Title: CHID1 (Chitinase domain-containing protein 1) in Macaca mulatta

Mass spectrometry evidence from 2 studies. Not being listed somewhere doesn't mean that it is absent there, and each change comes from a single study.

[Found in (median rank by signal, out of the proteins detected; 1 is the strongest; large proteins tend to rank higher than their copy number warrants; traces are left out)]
- seminal plasma [#490 of 1600 (1 study)]
- pituitary gland [#1400 of 7200 (1 study)]
- adrenal gland [#1900 of 7100 (1 study)]
- duodenum [#1900 of 5900 (1 study)]
- ovary [#1700 of 4400 (1 study)]
- spleen [#2200 of 6400 (1 study)]
- fallopian tube [#2500 of 6400 (1 study)]
- thyroid gland [#2300 of 5000 (1 study)]
- heart [#1900 of 3300 (1 study)]
- cecum [#2700 of 6500 (1 study)]
- liver [#2600 of 4900 (1 study)]
- uterus [#2600 of 4800 (1 study)]
- hypothalamus [#3000 of 6100 (1 study)]
- superior temporal gyrus [#3000 of 6000 (1 study)]
- frontal pole [#3200 of 6000 (1 study)]
- lung [#3300 of 6200 (1 study)]
- stomach [#3500 of 6600 (1 study)]
- kidney [#3300 of 5900 (1 study)]
- thymus [#3700 of 6800 (1 study)]
- supramarginal gyrus [#3600 of 6200 (1 study)]
- ileocecum [#3400 of 5300 (1 study)]